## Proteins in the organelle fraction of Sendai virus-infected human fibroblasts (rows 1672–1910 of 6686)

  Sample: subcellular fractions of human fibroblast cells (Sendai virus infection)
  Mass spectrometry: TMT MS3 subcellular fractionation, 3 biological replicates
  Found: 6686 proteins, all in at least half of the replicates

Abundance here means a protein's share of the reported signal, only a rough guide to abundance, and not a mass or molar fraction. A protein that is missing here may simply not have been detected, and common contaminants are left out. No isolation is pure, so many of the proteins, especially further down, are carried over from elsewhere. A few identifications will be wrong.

  HEATR5B (HEAT repeat-containing protein 5B) [Q9P2D3] | 150 ppm, annotated in: cytoplasm and perinuclear region
  CCDC186 (Coiled-coil domain-containing protein 186) [Q7Z3E2] | 150 ppm
  MFN1 (Mitofusin-1) [Q8IWA4] | 150 ppm, annotated in: mitochondrion and cytoplasm
  TNS2 (Tensin-2) [Q63HR2] | 150 ppm, annotated in: cell junction and focal adhesion
  MRPL24 (Large ribosomal subunit protein uL24m) [Q96A35] | 150 ppm, annotated in: mitochondrion
  ENDOD1 (Endonuclease domain-containing 1 protein) [O94919] | 150 ppm, annotated in: secreted
  VPS8 (Vacuolar protein sorting-associated protein 8 homolog) [Q8N3P4] | 150 ppm, annotated in: early endosome
  TTK (Dual specificity protein kinase TTK) [P33981] | 150 ppm
  CRAT (Carnitine O-acetyltransferase) [P43155] | 150 ppm, annotated in: endoplasmic reticulum and peroxisome
  COL4A2 (Collagen alpha-2(IV) chain) [P08572] | 150 ppm, annotated in: secreted and extracellular space
  DUSP12 (Dual specificity protein phosphatase 12) [Q9UNI6] | 150 ppm, annotated in: nucleus and cytoplasm
  STX18 (Syntaxin-18) [Q9P2W9] | 150 ppm, annotated in: endoplasmic reticulum and Golgi
  TCIRG1 (V-type proton ATPase 116 kDa subunit a 3) [Q13488] | 150 ppm, annotated in: membrane
  MCM3 (DNA replication licensing factor MCM3) [P25205] | 150 ppm, annotated in: nucleus and chromosome
  SLC44A2 (Choline transporter-like protein 2) [Q8IWA5] | 150 ppm, annotated in: cell membrane and mitochondrion
  ATP6V0A2 (V-type proton ATPase 116 kDa subunit a 2) [Q9Y487] | 150 ppm, annotated in: cell membrane and endosome membrane
  TAOK2 (Serine/threonine-protein kinase TAO2) [Q9UL54] | 150 ppm, annotated in: cytoplasmic vesicle membrane and cytoplasm
  TECR (Very-long-chain enoyl-CoA reductase) [Q9NZ01] | 150 ppm, annotated in: endoplasmic reticulum
  IPO9 (Importin-9) [Q96P70] | 150 ppm, annotated in: cytoplasm and nucleus
  GAPVD1 (GTPase-activating protein and VPS9 domain-containing protein 1) [Q14C86] | 150 ppm, annotated in: membrane and endosome
  YLPM1 (YLP motif-containing protein 1) [P49750] | 150 ppm, annotated in: nucleus
  PRSS23 (Serine protease 23) [O95084] | 150 ppm, annotated in: secreted
  BCAR1 (Breast cancer anti-estrogen resistance protein 1) [P56945] | 150 ppm, annotated in: cell junction and focal adhesion
  TANC1 (Protein TANC1) [Q9C0D5] | 150 ppm, annotated in: postsynaptic density
  TMEM165 (Putative divalent cation/proton antiporter TMEM165) [Q9HC07] | 150 ppm, annotated in: Golgi
  TSG101 (Tumor susceptibility gene 101 protein) [Q99816] | 150 ppm, annotated in: cytoplasm and early endosome membrane
  DES (Desmin) [P17661] | 150 ppm, annotated in: cytoplasm and myofibril
  YKT6 (Synaptobrevin homolog YKT6) [O15498] | 150 ppm, annotated in: cytoplasm and cytosol
  F3 (Tissue factor) [P13726] | 150 ppm, annotated in: membrane and secreted
  COX5A (Cytochrome c oxidase subunit 5A, mitochondrial) [P20674] | 150 ppm, annotated in: mitochondrion
  PTK2 (Focal adhesion kinase 1) [Q05397] | 150 ppm, annotated in: cell junction and focal adhesion
  NFS1 (Cysteine desulfurase) [Q9Y697] | 150 ppm, annotated in: mitochondrion and cytoplasm
  NUP133 (Nuclear pore complex protein Nup133) [Q8WUM0] | 150 ppm, annotated in: nucleus and nuclear pore complex
  OLA1 (Obg-like ATPase 1) [Q9NTK5] | 150 ppm, annotated in: cytoplasm and nucleus
  MT-CO2 (Cytochrome c oxidase subunit 2) [P00403] | 150 ppm, annotated in: mitochondrion
  MAPK1 (Mitogen-activated protein kinase 1) [P28482] | 150 ppm, annotated in: cytoplasm and cytoskeleton
  FILIP1L (Filamin A-interacting protein 1-like) [Q4L180] | 150 ppm, annotated in: cytoplasm and membrane
  CRYZ (Quinone oxidoreductase) [Q08257] | 150 ppm, annotated in: cytoplasm
  CYC1 (Cytochrome c1, heme protein, mitochondrial) [P08574] | 150 ppm, annotated in: mitochondrion
  MINK1 (Misshapen-like kinase 1) [Q8N4C8] | 150 ppm, annotated in: cytoplasm and postsynaptic density
  MRPL47 (Large ribosomal subunit protein uL29m) [Q9HD33] | 150 ppm, annotated in: mitochondrion
  ACP2 (Lysosomal acid phosphatase) [P11117] | 150 ppm, annotated in: lysosome
  ARHGAP10 (Rho GTPase-activating protein 10) [A1A4S6] | 150 ppm, annotated in: cytoplasm and perinuclear region
  PLXND1 (Plexin-D1) [Q9Y4D7] | 150 ppm, annotated in: cell membrane and cell projection
  SIPA1L1 (Signal-induced proliferation-associated 1-like protein 1) [O43166] | 150 ppm, annotated in: cytoplasm and cytoskeleton
  TP53BP2 (Apoptosis-stimulating of p53 protein 2) [Q13625] | 150 ppm, annotated in: cytoplasm and perinuclear region
  PRC1 (Protein regulator of cytokinesis 1) [O43663] | 150 ppm, annotated in: nucleus and cytoplasm
  EIF4H (Eukaryotic translation initiation factor 4H) [Q15056] | 150 ppm, annotated in: cytoplasm and perinuclear region
  LAMTOR2 (Ragulator complex protein LAMTOR2) [Q9Y2Q5] | 150 ppm, annotated in: late endosome membrane and lysosome
  NUP153 (Nuclear pore complex protein Nup153) [P49790] | 150 ppm, annotated in: nucleus and nuclear pore complex
  IGFBP7 (Insulin-like growth factor-binding protein 7) [Q16270] | 150 ppm, annotated in: secreted
  DLGAP5 (Disks large-associated protein 5) [Q15398] | 150 ppm, annotated in: nucleus and cytoplasm
  TOMM22 (Mitochondrial import receptor subunit TOM22 homolog) [Q9NS69] | 150 ppm, annotated in: mitochondrion
  C1GALT1 (Glycoprotein-N-acetylgalactosamine 3-beta-galactosyltransferase 1) [Q9NS00] | 150 ppm, annotated in: membrane
  FHOD1 (FH1/FH2 domain-containing protein 1) [Q9Y613] | 150 ppm, annotated in: cytoplasm and cytoskeleton
  ATL2 (Atlastin-2) [Q8NHH9] | 140 ppm, annotated in: endoplasmic reticulum
  NHERF2 (Na(+)/H(+) exchange regulatory cofactor NHE-RF2) [Q15599] | 140 ppm, annotated in: endomembrane system and nucleus
  STK24 (Serine/threonine-protein kinase 24) [Q9Y6E0] | 140 ppm, annotated in: cytoplasm and nucleus
  RARS2 (Probable arginine--tRNA ligase, mitochondrial) [Q5T160] | 140 ppm, annotated in: mitochondrion
  DHCR24 (Delta(24)-sterol reductase) [Q15392] | 140 ppm, annotated in: endoplasmic reticulum and Golgi
  ACBD5 (Acyl-CoA-binding domain-containing protein 5) [Q5T8D3] | 140 ppm, annotated in: peroxisome
  SLC2A1 (Solute carrier family 2, facilitated glucose transporter member 1) [P11166] | 140 ppm, annotated in: cell membrane and melanosome
  ACAD11 (Acyl-CoA dehydrogenase family member 11) [Q709F0] | 140 ppm, annotated in: peroxisome and mitochondrion
  TP53BP1 (TP53-binding protein 1) [Q12888] | 140 ppm, annotated in: nucleus and chromosome
  ERAL1 (GTPase Era, mitochondrial) [O75616] | 140 ppm, annotated in: mitochondrion
  MON2 (Protein MON2 homolog) [Q7Z3U7] | 140 ppm, annotated in: early endosome membrane
  DAG1 (Dystroglycan 1) [Q14118] | 140 ppm, annotated in: secreted and extracellular space
  FMN2 (Formin-2) [Q9NZ56] | 140 ppm, annotated in: cytoplasm and cytoskeleton
  LRRC8A (Volume-regulated anion channel subunit LRRC8A) [Q8IWT6] | 140 ppm, annotated in: cell membrane and lysosome
  YWHAQ (14-3-3 protein theta) [P27348] | 140 ppm, annotated in: cytoplasm
  PPT1 (Palmitoyl-protein thioesterase 1) [P50897] | 140 ppm, annotated in: lysosome and secreted
  PPIP5K2 (Inositol hexakisphosphate and diphosphoinositol-pentakisphosphate kinase 2) [O43314] | 140 ppm, annotated in: cytoplasm and cytosol
  ARFIP1 (Arfaptin-1) [P53367] | 140 ppm, annotated in: Golgi
  MSI2 (RNA-binding protein Musashi homolog 2) [Q96DH6] | 140 ppm, annotated in: cytoplasm
  TBC1D2 (TBC1 domain family member 2A) [Q9BYX2] | 140 ppm, annotated in: cytoplasm and cytoplasmic vesicle
  EXOSC10 (Exosome complex component 10) [Q01780] | 140 ppm, annotated in: cytoplasm and nucleus
  PTBP3 (Polypyrimidine tract-binding protein 3) [O95758] | 140 ppm
  MASP1 (Mannan-binding lectin serine protease 1) [P48740] | 140 ppm, annotated in: secreted
  CNBP (CCHC-type zinc finger nucleic acid binding protein) [P62633] | 140 ppm, annotated in: nucleus and cytoplasm
  PRKAR1A (cAMP-dependent protein kinase type I-alpha regulatory subunit) [P10644] | 140 ppm, annotated in: cell membrane
  COG5 (Conserved oligomeric Golgi complex subunit 5) [Q9UP83] | 140 ppm, annotated in: cytoplasm and cytosol
  ASCC1 (Activating signal cointegrator 1 complex subunit 1) [Q8N9N2] | 140 ppm, annotated in: nucleus
  THY1 (Thy-1 membrane glycoprotein) [P04216] | 140 ppm, annotated in: cell membrane
  TTC17 (Tetratricopeptide repeat protein 17) [Q96AE7] | 140 ppm, annotated in: cytoplasm and cell membrane
  TRIM32 (E3 ubiquitin-protein ligase TRIM32) [Q13049] | 140 ppm, annotated in: cytoplasm and mitochondrion
  UFD1 (Ubiquitin recognition factor in ER-associated degradation protein 1) [Q92890] | 140 ppm, annotated in: nucleus and cytoplasm
  RAB3B (Ras-related protein Rab-3B) [P20337] | 140 ppm, annotated in: cell membrane and Golgi
  PXN (Paxillin) [P49023] | 140 ppm, annotated in: cytoplasm and cytoskeleton
  TBC1D5 (TBC1 domain family member 5) [Q92609] | 140 ppm, annotated in: endosome membrane and cytoplasmic vesicle
  DYNLRB1 (Dynein light chain roadblock-type 1) [Q9NP97] | 140 ppm, annotated in: cytoplasm and cytoskeleton
  PON2 (Serum paraoxonase/arylesterase 2) [Q15165] | 140 ppm, annotated in: membrane
  TRIM3 (Tripartite motif-containing protein 3) [O75382] | 140 ppm, annotated in: cytoplasm and early endosome
  RB1CC1 (RB1-inducible coiled-coil protein 1) [Q8TDY2] | 140 ppm, annotated in: nucleus and cytoplasm
  SH3BP1 (SH3 domain-binding protein 1) [Q9Y3L3] | 140 ppm, annotated in: cell projection and cell junction
  PUM2 (Pumilio homolog 2) [Q8TB72] | 140 ppm, annotated in: cytoplasm and cytoplasmic granule
  AKAP12 (A-kinase anchor protein 12) [Q02952] | 140 ppm, annotated in: cytoplasm and cell cortex
  SLC12A2 (Solute carrier family 12 member 2) [P55011] | 140 ppm, annotated in: basolateral cell membrane
  RAB8B (Ras-related protein Rab-8B) [Q92930] | 140 ppm, annotated in: cell membrane and cytoplasmic vesicle
  ASNS (Asparagine synthetase [glutamine-hydrolyzing]) [P08243] | 140 ppm
  STARD13 (StAR-related lipid transfer protein 13) [Q9Y3M8] | 140 ppm, annotated in: cytoplasm and membrane
  SLC25A22 (Mitochondrial glutamate carrier 1) [Q9H936] | 140 ppm, annotated in: mitochondrion
  MICAL1 ([F-actin]-monooxygenase MICAL1) [Q8TDZ2] | 140 ppm, annotated in: cytoplasm and cytoskeleton
  TOP3B (DNA topoisomerase 3-beta-1) [O95985] | 140 ppm
  RABGEF1 (Rab5 GDP/GTP exchange factor) [Q9UJ41] | 140 ppm, annotated in: cytoplasm and early endosome
  SGSH (N-sulphoglucosamine sulphohydrolase) [P51688] | 140 ppm, annotated in: lysosome
  GET3 (ATPase GET3) [O43681] | 140 ppm, annotated in: cytoplasm and endoplasmic reticulum
  GYG1 (Glycogenin-1) [P46976] | 140 ppm, annotated in: cytoplasm and nucleus
  MSH6 (DNA mismatch repair protein Msh6) [P52701] | 140 ppm, annotated in: nucleus and chromosome
  SMARCA5 (SWI/SNF-related matrix-associated actin-dependent regulator of chromatin subfamily A member 5) [O60264] | 140 ppm, annotated in: nucleus and chromosome
  MTREX (Exosome RNA helicase MTR4) [P42285] | 140 ppm, annotated in: nucleus and nucleoplasm
  ARF4 (ADP-ribosylation factor 4) [P18085] | 140 ppm, annotated in: Golgi and membrane
  ACOT2 (Acyl-coenzyme A thioesterase 2, mitochondrial) [P49753] | 140 ppm, annotated in: mitochondrion
  HCFC1 (Host cell factor 1) [P51610] | 140 ppm, annotated in: cytoplasm and nucleus
  VCPIP1 (Deubiquitinating protein VCPIP1) [Q96JH7] | 140 ppm, annotated in: nucleus and cytoplasm
  MTMR10 (Myotubularin-related protein 10) [Q9NXD2] | 140 ppm
  ENPP2 (Autotaxin) [Q13822] | 140 ppm, annotated in: secreted
  POGLUT2 (Protein O-glucosyltransferase 2) [Q6UW63] | 140 ppm, annotated in: endoplasmic reticulum
  RHOG (Rho-related GTP-binding protein RhoG) [P84095] | 140 ppm, annotated in: cell membrane
  HMGB2 (High mobility group protein B2) [P26583] | 140 ppm, annotated in: nucleus and chromosome
  CNST (Consortin) [Q6PJW8] | 140 ppm, annotated in: cell membrane and Golgi
  USP16 (Ubiquitin carboxyl-terminal hydrolase 16) [Q9Y5T5] | 140 ppm, annotated in: nucleus and cytoplasm
  RIF1 (Telomere-associated protein RIF1) [Q5UIP0] | 140 ppm, annotated in: nucleus and chromosome
  CDC5L (Cell division cycle 5-like protein) [Q99459] | 140 ppm, annotated in: nucleus and cytoplasm
  SLC25A31 (ADP/ATP translocase 4) [Q9H0C2] | 140 ppm, annotated in: mitochondrion and membrane
  EFR3A (Protein EFR3 homolog A) [Q14156] | 140 ppm, annotated in: cell membrane and cytoplasm
  NCOR2 (Nuclear receptor corepressor 2) [Q9Y618] | 140 ppm, annotated in: nucleus
  UAP1 (UDP-N-acetylhexosamine pyrophosphorylase) [Q16222] | 140 ppm, annotated in: cytoplasm and cytosol
  MRPL37 (Large ribosomal subunit protein mL37) [Q9BZE1] | 140 ppm, annotated in: mitochondrion
  CYP20A1 (Cytochrome P450 20A1) [Q6UW02] | 140 ppm, annotated in: membrane
  PTPN12 (Tyrosine-protein phosphatase non-receptor type 12) [Q05209] | 140 ppm, annotated in: cytoplasm and cell junction
  SEPTIN4 (Septin-4) [O43236] | 140 ppm, annotated in: cytoplasm and cell projection
  KLC2 (Kinesin light chain 2) [Q9H0B6] | 140 ppm, annotated in: cytoplasm and cytoskeleton
  HSD17B11 (Estradiol 17-beta-dehydrogenase 11) [Q8NBQ5] | 140 ppm, annotated in: endoplasmic reticulum and lipid droplet
  EFNB2 (Ephrin-B2) [P52799] | 140 ppm, annotated in: cell membrane and cell junction
  ACSL1 (Long-chain-fatty-acid--CoA ligase 1) [P33121] | 140 ppm, annotated in: mitochondrion and peroxisome
  ARPC4 (Actin-related protein 2/3 complex subunit 4) [P59998] | 140 ppm, annotated in: cytoplasm and cytoskeleton
  SAMD4B (Protein Smaug homolog 2) [Q5PRF9] | 140 ppm, annotated in: cytoplasm and nucleus
  SLC25A6 (ADP/ATP translocase 3) [P12236] | 140 ppm, annotated in: mitochondrion and membrane
  SYNJ1 (Synaptojanin-1) [O43426] | 140 ppm, annotated in: cytoplasm and perinuclear region
  MAP2K3 (Dual specificity mitogen-activated protein kinase kinase 3) [P46734] | 140 ppm
  DNAJC16 (DnaJ homolog subfamily C member 16) [Q9Y2G8] | 140 ppm, annotated in: endoplasmic reticulum
  NPLOC4 (Nuclear protein localization protein 4 homolog) [Q8TAT6] | 140 ppm, annotated in: cytoplasm and cytosol
  ARHGEF10 (Rho guanine nucleotide exchange factor 10) [O15013] | 140 ppm
  TOP1 (DNA topoisomerase 1) [P11387] | 140 ppm, annotated in: nucleus and nucleolus
  HM13 (Signal peptide peptidase) [Q8TCT9] | 140 ppm, annotated in: endoplasmic reticulum and membrane
  PPA2 (Inorganic pyrophosphatase 2, mitochondrial) [Q9H2U2] | 140 ppm, annotated in: mitochondrion
  MRPS27 (Small ribosomal subunit protein mS27) [Q92552] | 140 ppm, annotated in: cytoplasm and mitochondrion
  TOR1A (Torsin-1A) [O14656] | 140 ppm, annotated in: endoplasmic reticulum and nucleus
  PPP1R12C (Protein phosphatase 1 regulatory subunit 12C) [Q9BZL4] | 140 ppm, annotated in: cytoplasm and cytoskeleton
  LRRC8D (Volume-regulated anion channel subunit LRRC8D) [Q7L1W4] | 140 ppm, annotated in: cell membrane and endoplasmic reticulum
  FASTKD2 (FAST kinase domain-containing protein 2, mitochondrial) [Q9NYY8] | 140 ppm, annotated in: mitochondrion
  AKAP11 (A-kinase anchor protein 11) [Q9UKA4] | 140 ppm, annotated in: cytoplasm and cytoskeleton
  CLPTM1 (Putative lipid scramblase CLPTM1) [O96005] | 140 ppm, annotated in: membrane
  DCTN4 (Dynactin subunit 4) [Q9UJW0] | 140 ppm, annotated in: cytoplasm and cytoskeleton
  GRAMD1B (Protein Aster-B) [Q3KR37] | 140 ppm, annotated in: endoplasmic reticulum and cell membrane
  YTHDF1 (YTH domain-containing family protein 1) [Q9BYJ9] | 140 ppm, annotated in: cytoplasm and p-body
  SPATS2 (Spermatogenesis-associated serine-rich protein 2) [Q86XZ4] | 140 ppm, annotated in: cytoplasm
  TGM2 (Protein-glutamine gamma-glutamyltransferase 2) [P21980] | 140 ppm, annotated in: cytoplasm and cytosol
  TPM1 (Tropomyosin alpha-1 chain) [P09493] | 140 ppm, annotated in: cytoplasm and cytoskeleton
  VTI1A (Vesicle transport through interaction with t-SNAREs homolog 1A) [Q96AJ9] | 140 ppm, annotated in: cytoplasmic vesicle and Golgi
  GALNT4 (Polypeptide N-acetylgalactosaminyltransferase 4) [Q8N4A0] | 140 ppm, annotated in: Golgi
  MALT1 (Mucosa-associated lymphoid tissue lymphoma translocation protein 1) [Q9UDY8] | 140 ppm, annotated in: cytoplasm and perinuclear region
  PURB (Transcriptional regulator protein Pur-beta) [Q96QR8] | 140 ppm, annotated in: nucleus
  RAB32 (Ras-related protein Rab-32) [Q13637] | 140 ppm, annotated in: mitochondrion and cytoplasmic vesicle
  DENND2B (DENN domain-containing protein 2B) [P78524] | 140 ppm, annotated in: cytoplasm and cell cortex
  MCFD2 (Multiple coagulation factor deficiency protein 2) [Q8NI22] | 140 ppm, annotated in: endoplasmic reticulum and Golgi
  GLRX3 (Glutaredoxin-3) [O76003] | 140 ppm, annotated in: cytoplasm and cytosol
  KPNA1 (Importin subunit alpha-5) [P52294] | 140 ppm, annotated in: cytoplasm and nucleus
  CHID1 (Chitinase domain-containing protein 1) [Q9BWS9] | 140 ppm, annotated in: secreted and lysosome
  UTP20 (Small subunit processome component 20 homolog) [O75691] | 140 ppm, annotated in: nucleus and nucleolus
  PATL1 (Protein PAT1 homolog 1) [Q86TB9] | 140 ppm, annotated in: cytoplasm and p-body
  ARMCX2 (Armadillo repeat-containing X-linked protein 2) [Q7L311] | 140 ppm, annotated in: mitochondrion
  ARF6 (ADP-ribosylation factor 6) [P62330] | 140 ppm, annotated in: cytoplasm and cytosol
  CELF1 (CUGBP Elav-like family member 1) [Q92879] | 140 ppm, annotated in: nucleus and cytoplasm
  DERA (Deoxyribose-phosphate aldolase) [Q9Y315] | 140 ppm, annotated in: cytoplasm and cytoplasmic granule
  TCF25 (Ribosome quality control complex subunit TCF25) [Q9BQ70] | 140 ppm, annotated in: nucleus and cytoplasm
  RHOB (Rho-related GTP-binding protein RhoB) [P62745] | 140 ppm, annotated in: late endosome membrane and cell membrane
  TAP1 (Antigen peptide transporter 1) [Q03518] | 140 ppm, annotated in: endoplasmic reticulum
  CPQ (Carboxypeptidase Q) [Q9Y646] | 140 ppm, annotated in: endoplasmic reticulum and Golgi
  TNFRSF11B (Tumor necrosis factor receptor superfamily member 11B) [O00300] | 140 ppm, annotated in: secreted
  MACO1 (Macoilin) [Q8N5G2] | 140 ppm, annotated in: nucleus and cell projection
  MRPL50 (Large ribosomal subunit protein mL50) [Q8N5N7] | 140 ppm, annotated in: mitochondrion
  PDGFRA (Platelet-derived growth factor receptor alpha) [P16234] | 140 ppm, annotated in: cell membrane and cell projection
  MAP4K5 (Mitogen-activated protein kinase kinase kinase kinase 5) [Q9Y4K4] | 140 ppm, annotated in: cytoplasm
  PGM3 (Phosphoacetylglucosamine mutase) [O95394] | 140 ppm
  P3H4 (Endoplasmic reticulum protein SC65) [Q92791] | 140 ppm, annotated in: endoplasmic reticulum
  MIPEP (Mitochondrial intermediate peptidase) [Q99797] | 140 ppm, annotated in: mitochondrion
  TPX2 (Targeting protein for Xklp2) [Q9ULW0] | 140 ppm, annotated in: nucleus and cytoplasm
  DAPK3 (Death-associated protein kinase 3) [O43293] | 140 ppm, annotated in: nucleus and pml body
  TXNRD1 (Thioredoxin reductase 1, cytoplasmic) [Q16881] | 140 ppm, annotated in: cytoplasm and nucleus
  FMNL3 (Formin-like protein 3) [Q8IVF7] | 140 ppm, annotated in: cytoplasm and cell membrane
  PTRH2 (Peptidyl-tRNA hydrolase 2, mitochondrial) [Q9Y3E5] | 140 ppm, annotated in: mitochondrion
  PSMA6 (Proteasome subunit alpha type-6) [P60900] | 140 ppm, annotated in: cytoplasm and nucleus
  DGKA (Diacylglycerol kinase alpha) [P23743] | 140 ppm, annotated in: cytoplasm and cytosol
  RAB2A (Ras-related protein Rab-2A) [P61019] | 140 ppm, annotated in: endoplasmic reticulum and melanosome
  EIF4ENIF1 (Eukaryotic translation initiation factor 4E transporter) [Q9NRA8] | 140 ppm, annotated in: cytoplasm and p-body
  TNIK (TRAF2 and NCK-interacting protein kinase) [Q9UKE5] | 140 ppm, annotated in: nucleus and cytoplasm
  BTN2A1 (Butyrophilin subfamily 2 member A1) [Q7KYR7] | 130 ppm, annotated in: membrane
  BOD1L1 (Biorientation of chromosomes in cell division protein 1-like 1) [Q8NFC6] | 130 ppm, annotated in: chromosome
  MTCH2 (Mitochondrial carrier homolog 2) [Q9Y6C9] | 130 ppm, annotated in: mitochondrion
  WASL (Actin nucleation-promoting factor WASL) [O00401] | 130 ppm, annotated in: cytoplasm and cytoskeleton
  ERGIC1 (Endoplasmic reticulum-Golgi intermediate compartment protein 1) [Q969X5] | 130 ppm, annotated in: endoplasmic reticulum and Golgi
  CALHM5 (Calcium homeostasis modulator protein 5) [Q8N5C1] | 130 ppm, annotated in: membrane
  FDFT1 (Squalene synthase) [P37268] | 130 ppm, annotated in: endoplasmic reticulum
  ARFGAP3 (ADP-ribosylation factor GTPase-activating protein 3) [Q9NP61] | 130 ppm, annotated in: cytoplasm and Golgi
  ZFYVE16 (Zinc finger FYVE domain-containing protein 16) [Q7Z3T8] | 130 ppm, annotated in: cytoplasm and early endosome membrane
  DDX3Y (ATP-dependent RNA helicase DDX3Y) [O15523] | 130 ppm, annotated in: cytoplasm and nucleus
  ABR (Active breakpoint cluster region-related protein) [Q12979] | 130 ppm, annotated in: cell projection and dendritic spine
  CCL5 (C-C motif chemokine 5) [P13501] | 130 ppm, annotated in: secreted
  PRPSAP1 (Phosphoribosyl pyrophosphate synthase-associated protein 1) [Q14558] | 130 ppm
  ABCC4 (ATP-binding cassette sub-family C member 4) [O15439] | 130 ppm, annotated in: basolateral cell membrane and apical cell membrane
  UBTF (Nucleolar transcription factor 1) [P17480] | 130 ppm, annotated in: nucleus and nucleolus
  SARM1 (NAD(+) hydrolase SARM1) [Q6SZW1] | 130 ppm, annotated in: cytoplasm and cell projection
  GRIPAP1 (GRIP1-associated protein 1) [Q4V328] | 130 ppm, annotated in: early endosome membrane and recycling endosome membrane
  TGFB1 (Transforming growth factor beta-1 proprotein) [P01137] | 130 ppm, annotated in: secreted and extracellular space
  TMEM87B (Transmembrane protein 87B) [Q96K49] | 130 ppm, annotated in: Golgi
  AIMP1 (Aminoacyl tRNA synthase complex-interacting multifunctional protein 1) [Q12904] | 130 ppm, annotated in: nucleus and cytoplasm
  RAB5A (Ras-related protein Rab-5A) [P20339] | 130 ppm, annotated in: cell membrane and early endosome membrane
  NDUFS8 (NADH dehydrogenase [ubiquinone] iron-sulfur protein 8, mitochondrial) [O00217] | 130 ppm, annotated in: mitochondrion
  SCAMP3 (Secretory carrier-associated membrane protein 3) [O14828] | 130 ppm, annotated in: membrane
  KIFBP (KIF-binding protein) [Q96EK5] | 130 ppm, annotated in: cytoplasm and cytoskeleton
  OXA1L (Mitochondrial inner membrane protein OXA1L) [Q15070] | 130 ppm, annotated in: mitochondrion
  IPO4 (Importin-4) [Q8TEX9] | 130 ppm, annotated in: cytoplasm and nucleus
  ARMCX1 (Armadillo repeat-containing X-linked protein 1) [Q9P291] | 130 ppm, annotated in: mitochondrion
  NDUFV3 (NADH dehydrogenase [ubiquinone] flavoprotein 3, mitochondrial) [P56181] | 130 ppm, annotated in: mitochondrion
  BMP2K (BMP-2-inducible protein kinase) [Q9NSY1] | 130 ppm, annotated in: nucleus
  GOPC (Golgi-associated PDZ and coiled-coil motif-containing protein) [Q9HD26] | 130 ppm, annotated in: cytoplasm and Golgi
  NUP155 (Nuclear pore complex protein Nup155) [O75694] | 130 ppm, annotated in: nucleus and nuclear pore complex
  VRK2 (Serine/threonine-protein kinase VRK2) [Q86Y07] | 130 ppm, annotated in: cytoplasm and endoplasmic reticulum
  ZNF638 (Zinc finger protein 638) [Q14966] | 130 ppm, annotated in: nucleus
  ATL1 (Atlastin-1) [Q8WXF7] | 130 ppm, annotated in: endoplasmic reticulum and Golgi
  SLIRP (SRA stem-loop-interacting RNA-binding protein, mitochondrial) [Q9GZT3] | 130 ppm, annotated in: mitochondrion and nucleus
  MGAT1 (Alpha-1,3-mannosyl-glycoprotein 2-beta-N-acetylglucosaminyltransferase) [P26572] | 130 ppm, annotated in: Golgi and cytoplasm
  HEBP1 (Heme-binding protein 1) [Q9NRV9] | 130 ppm, annotated in: cytoplasm
  AGRN (Agrin) [O00468] | 130 ppm, annotated in: secreted and extracellular space
  NIPSNAP1 (Protein NipSnap homolog 1) [Q9BPW8] | 130 ppm, annotated in: mitochondrion
  TPST1 (Protein-tyrosine sulfotransferase 1) [O60507] | 130 ppm, annotated in: Golgi
  DIS3 (Exosome complex exonuclease RRP44) [Q9Y2L1] | 130 ppm, annotated in: cytoplasm and nucleus
  AGO4 (Protein argonaute-4) [Q9HCK5] | 130 ppm, annotated in: cytoplasm and p-body